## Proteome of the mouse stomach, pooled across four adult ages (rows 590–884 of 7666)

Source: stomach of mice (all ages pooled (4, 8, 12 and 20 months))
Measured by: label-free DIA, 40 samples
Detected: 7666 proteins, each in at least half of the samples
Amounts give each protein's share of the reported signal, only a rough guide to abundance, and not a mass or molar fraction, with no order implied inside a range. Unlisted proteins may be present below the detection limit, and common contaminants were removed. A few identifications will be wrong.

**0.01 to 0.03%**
Abcd3 [P55096]
Abhd14b [Q8VCR7]
Acaa1a [Q921H8]
Acad9 [Q8JZN5]
Acly [Q91V92]
Aco1 [P28271]
Acot13 [Q9CQR4]
Acp1 [Q9D358]
Acsf2 [Q8VCW8]
Acsl1 [P41216]
Actr1a [P61164]
Adh5 [P28474]
Aimp1 [P31230]
Ak1 [Q9R0Y5]
Aldh3a2 [P47740]
Aldh7a1 [Q9DBF1]
Anxa1 [P10107]
Anxa11 [P97384]
Anxa3 [O35639]
Ap2a2 [P17427]
Apoa1 [Q00623]
Apoo [Q9DCZ4]
Apool [Q78IK4]
Aprt [P08030]
Arcn1 [Q5XJY5]
Arf4 [P61750]
Arhgap1 [Q5FWK3]
Arpc2 [Q9CVB6]
Asns [Q61024]
Atic [Q9CWJ9]
Atp2b4 [Q6Q477]
Atp6v1a [P50516]
Bckdha [P50136]
Bgn [P28653]
Bsg [P18572]
Calu [O35887]
Camk2d [Q6PHZ2]
Cand1 [Q6ZQ38]
Canx [P35564]
Capg [P24452]
Capza1 [P47753]
Cct2 [P80314]
Cct4 [P80315]
Cct5 [P80316]
Cct7 [P80313]
Cela1 [Q91X79]
Ces2g [E9PV38]
Cfl2 [P45591]
Chchd2 [Q9D1L0]
Chchd3 [Q9CRB9]
Cisd1 [Q91WS0]
Cldn18 [P56857]
Clta [O08585]
Cltb [Q6IRU5]
Clu [Q06890]
Cnbp [P53996]
Cndp2 [Q9D1A2]
Cnn3 [Q9DAW9]
Col15a1 [O35206]
Col4a2 [P08122]
Copa [Q8CIE6]
Copb2 [O55029]
Cope [O89079]
Copg1 [Q9QZE5]
Cotl1 [Q9CQI6]
Cox7c [P17665]
Cpt2 [P52825]
Crip1 [P63254]
Ctnnd1 [P30999]
Ctrb1 [Q9CR35]
Cuta [Q9CQ89]
Cyb5a [P56395]
Cyb5b [Q9CQX2]
Cyp2s1 [Q9DBX6]
Dad1 [P61804]
Dars2 [Q8BIP0]
Dctn2 [Q99KJ8]
Ddx39b [Q9Z1N5]
Ddx5 [Q61656]
Ddx6 [P54823]
Dnpep [Q9Z2W0]
Duox2 [A0A494BAW1]
Echdc2 [Q3TLP5]
Ehd1 [Q9WVK4]
Ehd4 [Q9EQP2]
Eif2a [Q8BJW6]
Eif2s1 [Q6ZWX6]
Eif2s3x [Q9Z0N1]
Eif3b [Q8JZQ9]
Eif4a2 [P10630]
Eif4h [Q9WUK2]
Erp44 [Q9D1Q6]
Etf1 [Q8BWY3]
Fam3d [P97805]
Fbp2 [P70695]
Fgl2 [P12804]
Fkbp4 [P30416]
Flnb [Q80X90]
Fubp1 [Q91WJ8]
G6pdx [Q00612]
Ganab [Q8BHN3]
Gfus [P23591]
Glo1 [Q9CPU0]
Glrx3 [Q9CQM9]
Gng12 [Q9DAS9]
Gpd1 [P13707]
Gpt [Q8QZR5]
Gpx4 [O70325]
Gsta5 [E9Q6L7]
Gstt1 [Q64471]
Hdgf [P51859]
Hibch [Q8QZS1]
Hint2 [Q9D0S9]
Hm13 [Q9D8V0]
Hnrnpa1 [P49312]
Hnrnpab [Q99020]
Hnrnph2 [P70333]
Hnrnpl [Q8R081]
Hpx [Q91X72]
Hsd17b8 [P50171]
Hspa2 [P17156]
Ighg2c [A0A0A6YY53]
Ighm [P01872]
Impa1 [O55023]
Iqgap1 [Q9JKF1]
Isoc1 [Q91V64]
Itga1 [Q3V3R4]
Khsrp [Q3U0V1]
Kpnb1 [P70168]
Kyat3 [Q71RI9]
Lamb1 [P02469]
Lamc1 [P02468]
Letm1 [Q9Z2I0]
Lgals4 [Q8K419]
Lgals9 [O08573]
Lima1 [Q9ERG0]
Lims1 [Q99JW4]
Lims2 [Q91XD2]
Lmnb1 [P14733]
Lmod1 [Q8BVA4]
Lrpprc [Q6PB66]
Lrrc59 [Q922Q8]
Lta4h [P24527]
Lypd8l [Q6YI28]
Lypla1 [P97823]
Mal2 [Q8BI08]
Maob [Q8BW75]
Map2k1 [P31938]
Mcam [Q8R2Y2]
Mccc2 [Q3ULD5]
Me1 [P06801]
Mecr [Q9DCS3]
Mettl7a1 [Q8C6B0]
Mmut [P16332]
Mpc1 [P63030]
Mtarc2 [Q922Q1]
Mtch2 [Q791V5]
Mthfd1 [Q922D8]
Muc6 [Q80T03]
Myo1c [Q9WTI7]
Naca [P70670]
Naga [Q9QWR8]
Nans [Q99J77]
Nars1 [Q8BP47]
Ncl [P09405]
Ndufa11 [Q9D8B4]
Ndufa6 [Q9CQZ5]
Ndufb1 [P0DN34]
Ndufb5 [Q9CQH3]
Ndufb6 [Q3UIU2]
Ndufs8 [Q8K3J1]
Nherf1 [P70441]
Nherf2 [Q9JHL1]
Niban1 [Q3UW53]
Nid1 [P10493]
Nipsnap2 [O55126]
Nnt [Q61941]
Nono [Q99K48]
Npm1 [Q61937]
Oat [P29758]
Ogdhl [B2RXT3]
Ogn [Q62000]
Pa2g4 [P50580]
Paics [Q9DCL9]
Pcbd1 [P61458]
Pdxdc1 [Q99K01]
Pfkl [P12382]
Pfkp [Q9WUA3]
Phgdh [Q61753]
Pld3 [O35405]
Plp2 [Q9R1Q7]
Postn [Q62009]
Ppbp [Q9EQI5]
Ppp1r12a [Q9DBR7]
Prpf19 [Q99KP6]
Psma4 [Q9R1P0]
Psma6 [Q9QUM9]
Psma7 [Q9Z2U0]
Psmb1 [O09061]
Ptbp1 [P17225]
Ptbp2 [Q91Z31]
Ptgr3 [Q8BGC4]
Ptpa [P58389]
Pzp [Q61838]
Uncharacterized protein C6orf132 homolog (Q91Z58)
Qdpr [Q8BVI4]
Rab18 [P35293]
Rab2a [P53994]
Rab3d [P35276]
Rab5c [P35278]
Rab6a [P35279]
Rab7a [P51150]
Rars1 [Q9D0I9]
Rbbp9 [O88851]
Rbm3 [O89086]
Rbx1 [P62878]
Rida [P52760]
Rnpep [Q8VCT3]
Rpl37a [P61514]
Rpn2 [Q9DBG6]
Rps24 [P62849]
Rps27a [P62983]
Rtn3 [Q9ES97]
Samm50 [Q8BGH2]
Sar1a [P36536]
Sars1 [P26638]
Sdhc [Q9CZB0]
Sec23b [Q9D662]
Sec31a [Q3UPL0]
Sec61a1 [P61620]
Septin7 [O55131]
Serbp1 [Q9CY58]
Serpina1a [P07758]
Serpina3k [P07759]
Serpinc1 [P32261]
Sfn [O70456]
Sh3bgrl [Q9JJU8]
Slc25a11 [Q9CR62]
Slc25a42 [Q8R0Y8]
Slc3a2 [P10852]
Slc4a2 [P13808]
Snrpb/Snrpn [P27048]
Snrpe [P62305]
Sorbs1 [Q62417]
Sorbs2 [Q3UTJ2]
Spcs3 [Q6ZWQ7]
Sptan1 [P16546]
Sptbn1 [Q62261]
Srp54 [P14576]
Srsf1 [Q6PDM2]
Srsf7 [Q8BL97]
Ssr3 [Q9DCF9]
Sst [P60041]
St13 [Q99L47]
Stard10 [Q9JMD3]
Stim1 [P70302]
Stt3a [P46978]
Stx12 [Q9ER00]
Sumo2 [P61957]
Surf4 [Q64310]
Syncrip [Q7TMK9]
Sypl1 [O09117]
Tardbp [Q921F2]
Tbca [P48428]
Tcp1 [P11983]
Tgfb1i1 [Q62219]
Tgm2 [P21981]
Timm8a1 [Q9WVA2]
Tm9sf3 [Q9ET30]
Tmed10 [Q9D1D4]
Tmed9 [Q99KF1]
Tns2 [Q8CGB6]
Tpd52 [Q62393]
Trap1 [Q9CQN1]
Ttc38 [A3KMP2]
Tubb2a [Q7TMM9]
Tubb6 [Q922F4]
Txnl1 [Q8CDN6]
Txnrd1 [Q9JMH6]
Uap1 [Q91YN5]
Ube2d3 [P61079]
Ube2n [P61089]
Uchl3 [Q9JKB1]
Ufm1 [P61961]
Ugp2 [Q91ZJ5]
Ugt1a7 [Q6ZQM8]
Uqcr10 [Q8R1I1]
Vars1 [Q9Z1Q9]
Vasp [P70460]
Vdac3 [Q60931]
Vps26a [P40336]
Vsig1 [Q9D2J4]
Vwa5a [Q99KC8]
Wars1 [P32921]
Xpo1 [Q6P5F9]